**Gallus gallus ATP6V1D V-type proton ATPase subunit D**

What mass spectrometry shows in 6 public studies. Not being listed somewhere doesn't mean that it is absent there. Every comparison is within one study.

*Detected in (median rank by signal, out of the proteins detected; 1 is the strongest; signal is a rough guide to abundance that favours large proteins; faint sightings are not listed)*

brain	rank 1300 of 6300 (1 study)
embryonic fibroblasts	rank 1300 of 2300 (1 study)
chondrogenic micromass culture	rank 2200 of 5900 (1 study)
liver	rank 2600 of 5300 (1 study)
midbrain	rank 3200 of 5800 (1 study)
DT40 cells	rank 3700 of 6100 (1 study)

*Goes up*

day 15 vs day 1 of chondrogenic culture, in chondrogenic micromass cultures from chicken embryonic limb bud chondroprogenitor cells: 2x (n=3)

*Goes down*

day 6 vs day 1 of chondrogenic culture, in chondrogenic micromass cultures from chicken embryonic limb bud chondroprogenitor cells: 2.1x (n=3)